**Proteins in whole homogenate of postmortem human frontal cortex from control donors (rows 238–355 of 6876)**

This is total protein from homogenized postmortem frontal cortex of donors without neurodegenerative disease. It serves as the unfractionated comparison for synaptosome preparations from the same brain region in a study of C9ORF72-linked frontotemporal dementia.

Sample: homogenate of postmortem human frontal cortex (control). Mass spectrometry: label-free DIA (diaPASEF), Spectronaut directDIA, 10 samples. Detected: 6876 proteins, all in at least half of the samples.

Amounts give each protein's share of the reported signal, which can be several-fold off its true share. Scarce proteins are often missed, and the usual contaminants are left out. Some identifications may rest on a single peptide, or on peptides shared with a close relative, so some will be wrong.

{"rank": 238, "symbol": "TUBB4A", "protein": "Tubulin beta-4A chain", "amount (ppm)": 830}
{"rank": 239, "symbol": "STXBP2", "protein": "Syntaxin-binding protein 2", "amount (ppm)": 810}
{"rank": 240, "symbol": "TMSB4X", "protein": "Thymosin beta-4", "amount (ppm)": 810}
{"rank": 241, "symbol": "LGALS1", "protein": "Galectin-1", "amount (ppm)": 810}
{"rank": 242, "symbol": "ATP6V1D", "protein": "V-type proton ATPase subunit D", "amount (ppm)": 810}
{"rank": 243, "symbol": "SSBP1", "protein": "Single-stranded DNA-binding protein, mitochondrial", "amount (ppm)": 810}
{"rank": 244, "symbol": "PAK1", "protein": "Serine/threonine-protein kinase PAK 1", "amount (ppm)": 810}
{"rank": 245, "symbol": "PPIB", "protein": "Peptidyl-prolyl cis-trans isomerase B", "amount (ppm)": 790}
{"rank": 246, "symbol": "PDHB", "protein": "Pyruvate dehydrogenase E1 component subunit beta, mitochondrial", "amount (ppm)": 790}
{"rank": 247, "symbol": "AKR1B15", "protein": "Aldo-keto reductase family 1 member B15", "amount (ppm)": 790}
{"rank": 248, "symbol": "RPS28", "protein": "Small ribosomal subunit protein eS28", "amount (ppm)": 790}
{"rank": 249, "symbol": "TAGLN3", "protein": "Transgelin-3", "amount (ppm)": 790}
{"rank": 250, "symbol": "ANK2", "protein": "Ankyrin-2", "amount (ppm)": 780}
{"rank": 251, "symbol": "NEFH", "protein": "Neurofilament heavy polypeptide", "amount (ppm)": 780}
{"rank": 252, "symbol": "PLEC", "protein": "Plectin", "amount (ppm)": 780}
{"rank": 253, "symbol": "ANXA6", "protein": "Annexin A6", "amount (ppm)": 760}
{"rank": 254, "symbol": "NDUFV1", "protein": "NADH dehydrogenase [ubiquinone] flavoprotein 1, mitochondrial", "amount (ppm)": 760}
{"rank": 255, "symbol": "PALM", "protein": "Paralemmin-1", "amount (ppm)": 760}
{"rank": 256, "symbol": "LHPP", "protein": "Phospholysine phosphohistidine inorganic pyrophosphate phosphatase", "amount (ppm)": 750}
{"rank": 257, "symbol": "HNRNPD", "protein": "Heterogeneous nuclear ribonucleoprotein D0", "amount (ppm)": 740}
{"rank": 258, "symbol": "ADD1", "protein": "Alpha-adducin", "amount (ppm)": 740}
{"rank": 259, "symbol": "PCBP2", "protein": "Poly(rC)-binding protein 2", "amount (ppm)": 740}
{"rank": 260, "symbol": "ANXA5", "protein": "Annexin A5", "amount (ppm)": 740}
{"rank": 261, "symbol": "HNRNPR", "protein": "Heterogeneous nuclear ribonucleoprotein R", "amount (ppm)": 740}
{"rank": 262, "symbol": "TUBB", "protein": "Tubulin beta chain", "amount (ppm)": 730}
{"rank": 263, "symbol": "SEPTIN9", "protein": "Septin-9", "amount (ppm)": 730}
{"rank": 264, "symbol": "FARSB", "protein": "Phenylalanine--tRNA ligase beta subunit", "amount (ppm)": 720}
{"rank": 265, "symbol": "DECR1", "protein": "2,4-dienoyl-CoA reductase [(3E)-enoyl-CoA-producing], mitochondrial", "amount (ppm)": 720}
{"rank": 266, "symbol": "FKBP1A", "protein": "Peptidyl-prolyl cis-trans isomerase FKBP1A", "amount (ppm)": 710}
{"rank": 267, "symbol": "CA2", "protein": "Carbonic anhydrase 2", "amount (ppm)": 710}
{"rank": 268, "symbol": "ARPC3", "protein": "Actin-related protein 2/3 complex subunit 3", "amount (ppm)": 710}
{"rank": 269, "symbol": "ACTA2", "protein": "Actin, aortic smooth muscle", "amount (ppm)": 710}
{"rank": 270, "symbol": "PSAP", "protein": "Prosaposin", "amount (ppm)": 710}
{"rank": 271, "symbol": "NRCAM", "protein": "Neuronal cell adhesion molecule", "amount (ppm)": 700}
{"rank": 272, "symbol": "DNM2", "protein": "Dynamin-2", "amount (ppm)": 700}
{"rank": 273, "symbol": "UBE2N", "protein": "Ubiquitin-conjugating enzyme E2 N", "amount (ppm)": 700}
{"rank": 274, "symbol": "MAPK3", "protein": "Mitogen-activated protein kinase 3", "amount (ppm)": 700}
{"rank": 275, "symbol": "PRDX3", "protein": "Thioredoxin-dependent peroxide reductase, mitochondrial", "amount (ppm)": 690}
{"rank": 276, "symbol": "RPH3A", "protein": "Rabphilin-3A", "amount (ppm)": 690}
{"rank": 277, "symbol": "PRNP", "protein": "Major prion protein", "amount (ppm)": 690}
{"rank": 278, "symbol": "SUCLG1", "protein": "Succinate--CoA ligase [ADP/GDP-forming] subunit alpha, mitochondrial", "amount (ppm)": 680}
{"rank": 279, "symbol": "DPYSL5", "protein": "Dihydropyrimidinase-related protein 5", "amount (ppm)": 680}
{"rank": 280, "symbol": "ACYP2", "protein": "Acylphosphatase-2", "amount (ppm)": 680}
{"rank": 281, "symbol": "SEPTIN2", "protein": "Septin-2", "amount (ppm)": 670}
{"rank": 282, "symbol": "HSPH1", "protein": "Heat shock protein 105 kDa", "amount (ppm)": 670}
{"rank": 283, "symbol": "PLCB1", "protein": "1-phosphatidylinositol 4,5-bisphosphate phosphodiesterase beta-1", "amount (ppm)": 660}
{"rank": 284, "symbol": "LMNA", "protein": "Prelamin-A/C", "amount (ppm)": 660}
{"rank": 285, "symbol": "EZR", "protein": "Ezrin", "amount (ppm)": 660}
{"rank": 286, "symbol": "NAPB", "protein": "Beta-soluble NSF attachment protein", "amount (ppm)": 660}
{"rank": 287, "symbol": "H4C1", "protein": "Histone H4", "amount (ppm)": 660}
{"rank": 288, "symbol": "H1-0", "protein": "Histone H1.0", "amount (ppm)": 660}
{"rank": 289, "symbol": "SYNGR1", "protein": "Synaptogyrin-1", "amount (ppm)": 650}
{"rank": 290, "symbol": "CCT3", "protein": "T-complex protein 1 subunit gamma", "amount (ppm)": 650}
{"rank": 291, "symbol": "TCP1", "protein": "T-complex protein 1 subunit alpha", "amount (ppm)": 650}
{"rank": 292, "symbol": "NSF", "protein": "Vesicle-fusing ATPase", "amount (ppm)": 640}
{"rank": 293, "symbol": "MT1G", "protein": "Metallothionein-1G", "amount (ppm)": 640}
{"rank": 294, "symbol": "RBMX", "protein": "RNA-binding motif protein, X chromosome", "amount (ppm)": 640}
{"rank": 295, "symbol": "DNAJA2", "protein": "DnaJ homolog subfamily A member 2", "amount (ppm)": 640}
{"rank": 296, "symbol": "ARPC2", "protein": "Actin-related protein 2/3 complex subunit 2", "amount (ppm)": 640}
{"rank": 297, "symbol": "AHCYL2", "protein": "Adenosylhomocysteinase 3", "amount (ppm)": 640}
{"rank": 298, "symbol": "RAB1B", "protein": "Ras-related protein Rab-1B", "amount (ppm)": 640}
{"rank": 299, "symbol": "SDHB", "protein": "Succinate dehydrogenase [ubiquinone] iron-sulfur subunit, mitochondrial", "amount (ppm)": 640}
{"rank": 300, "symbol": "CAP1", "protein": "Adenylyl cyclase-associated protein 1", "amount (ppm)": 630}
{"rank": 301, "symbol": "OLA1", "protein": "Obg-like ATPase 1", "amount (ppm)": 630}
{"rank": 302, "symbol": "FGB", "protein": "Fibrinogen beta chain", "amount (ppm)": 630}
{"rank": 303, "symbol": "DNM1L", "protein": "Dynamin-1-like protein", "amount (ppm)": 620}
{"rank": 304, "symbol": "HADH", "protein": "Hydroxyacyl-coenzyme A dehydrogenase, mitochondrial", "amount (ppm)": 610}
{"rank": 305, "symbol": "PHGDH", "protein": "D-3-phosphoglycerate dehydrogenase", "amount (ppm)": 610}
{"rank": 306, "symbol": "CAPZA2", "protein": "F-actin-capping protein subunit alpha-2", "amount (ppm)": 610}
{"rank": 307, "symbol": "APOE", "protein": "Apolipoprotein E", "amount (ppm)": 600}
{"rank": 308, "symbol": "AP2S1", "protein": "AP-2 complex subunit sigma", "amount (ppm)": 600}
{"rank": 309, "symbol": "AHCYL1", "protein": "S-adenosylhomocysteine hydrolase-like protein 1", "amount (ppm)": 600}
{"rank": 310, "symbol": "IDH3A", "protein": "Isocitrate dehydrogenase [NAD] subunit alpha, mitochondrial", "amount (ppm)": 600}
{"rank": 311, "symbol": "EIF4A1", "protein": "Eukaryotic initiation factor 4A-I", "amount (ppm)": 600}
{"rank": 312, "symbol": "AK3", "protein": "GTP:AMP phosphotransferase AK3, mitochondrial", "amount (ppm)": 590}
{"rank": 313, "symbol": "LASP1", "protein": "LIM and SH3 domain protein 1", "amount (ppm)": 590}
{"rank": 314, "symbol": "FGG", "protein": "Fibrinogen gamma chain", "amount (ppm)": 590}
{"rank": 315, "symbol": "SRSF2", "protein": "Serine/arginine-rich splicing factor 2", "amount (ppm)": 590}
{"rank": 316, "symbol": "NPEPPS", "protein": "Puromycin-sensitive aminopeptidase", "amount (ppm)": 590}
{"rank": 317, "symbol": "PAFAH1B1", "protein": "Platelet-activating factor acetylhydrolase IB subunit beta", "amount (ppm)": 590}
{"rank": 318, "symbol": "RAB11B", "protein": "Ras-related protein Rab-11B", "amount (ppm)": 580}
{"rank": 319, "symbol": "NDUFS4", "protein": "NADH dehydrogenase [ubiquinone] iron-sulfur protein 4, mitochondrial", "amount (ppm)": 580}
{"rank": 320, "symbol": "NCKAP1", "protein": "Nck-associated protein 1", "amount (ppm)": 580}
{"rank": 321, "symbol": "STIP1", "protein": "Stress-induced-phosphoprotein 1", "amount (ppm)": 580}
{"rank": 322, "symbol": "HSPA5", "protein": "Endoplasmic reticulum chaperone BiP", "amount (ppm)": 580}
{"rank": 323, "symbol": "SOD2", "protein": "Superoxide dismutase [Mn], mitochondrial", "amount (ppm)": 580}
{"rank": 324, "symbol": "AKR1B1", "protein": "Aldo-keto reductase family 1 member B1", "amount (ppm)": 580}
{"rank": 325, "symbol": "RPS3", "protein": "Small ribosomal subunit protein uS3", "amount (ppm)": 580}
{"rank": 326, "symbol": "MSN", "protein": "Moesin", "amount (ppm)": 580}
{"rank": 327, "symbol": "NDUFA2", "protein": "NADH dehydrogenase [ubiquinone] 1 alpha subcomplex subunit 2", "amount (ppm)": 580}
{"rank": 328, "symbol": "HNRNPK", "protein": "Heterogeneous nuclear ribonucleoprotein K", "amount (ppm)": 580}
{"rank": 329, "symbol": "BIN1", "protein": "Myc box-dependent-interacting protein 1", "amount (ppm)": 580}
{"rank": 330, "symbol": "ARPC1A", "protein": "Actin-related protein 2/3 complex subunit 1A", "amount (ppm)": 570}
{"rank": 331, "symbol": "NRGN", "protein": "Neurogranin", "amount (ppm)": 560}
{"rank": 332, "symbol": "DTD1", "protein": "D-aminoacyl-tRNA deacylase 1", "amount (ppm)": 560}
{"rank": 333, "symbol": "SRI", "protein": "Sorcin", "amount (ppm)": 560}
{"rank": 334, "symbol": "DNAJC6", "protein": "Auxilin", "amount (ppm)": 560}
{"rank": 335, "symbol": "ACTR3", "protein": "Actin-related protein 3", "amount (ppm)": 550}
{"rank": 336, "symbol": "CAPZB", "protein": "F-actin-capping protein subunit beta", "amount (ppm)": 550}
{"rank": 337, "symbol": "GSTM3", "protein": "Glutathione S-transferase Mu 3", "amount (ppm)": 550}
{"rank": 338, "symbol": "COX6B1", "protein": "Cytochrome c oxidase subunit 6B1", "amount (ppm)": 550}
{"rank": 339, "symbol": "CCT6A", "protein": "T-complex protein 1 subunit zeta", "amount (ppm)": 540}
{"rank": 340, "symbol": "ELAVL4", "protein": "ELAV-like protein 4", "amount (ppm)": 540}
{"rank": 341, "symbol": "BASP1", "protein": "Brain acid soluble protein 1", "amount (ppm)": 540}
{"rank": 342, "symbol": "IMPA1", "protein": "Inositol monophosphatase 1", "amount (ppm)": 540}
{"rank": 343, "symbol": "CYRIB", "protein": "CYFIP-related Rac1 interactor B", "amount (ppm)": 540}
{"rank": 344, "symbol": "CAND1", "protein": "Cullin-associated NEDD8-dissociated protein 1", "amount (ppm)": 540}
{"rank": 345, "symbol": "GNAI1", "protein": "Guanine nucleotide-binding protein G(i) subunit alpha-1", "amount (ppm)": 540}
{"rank": 346, "symbol": "PABPC1", "protein": "Polyadenylate-binding protein 1", "amount (ppm)": 540}
{"rank": 347, "symbol": "CAMK2A", "protein": "Calcium/calmodulin-dependent protein kinase type II subunit alpha", "amount (ppm)": 540}
{"rank": 348, "symbol": "GSTM1", "protein": "Glutathione S-transferase Mu 1", "amount (ppm)": 530}
{"rank": 349, "symbol": "IGKC", "protein": "Immunoglobulin kappa constant", "amount (ppm)": 530}
{"rank": 350, "symbol": "FN3K", "protein": "Fructosamine-3-kinase", "amount (ppm)": 530}
{"rank": 351, "symbol": "AHCY", "protein": "Adenosylhomocysteinase", "amount (ppm)": 520}
{"rank": 352, "symbol": "NDUFS7", "protein": "NADH dehydrogenase [ubiquinone] iron-sulfur protein 7, mitochondrial", "amount (ppm)": 520}
{"rank": 353, "symbol": "SRSF3", "protein": "Serine/arginine-rich splicing factor 3", "amount (ppm)": 520}
{"rank": 354, "symbol": "PSMA1", "protein": "Proteasome subunit alpha type-1", "amount (ppm)": 520}
{"rank": 355, "symbol": "TPM3", "protein": "Tropomyosin alpha-3 chain", "amount (ppm)": 520}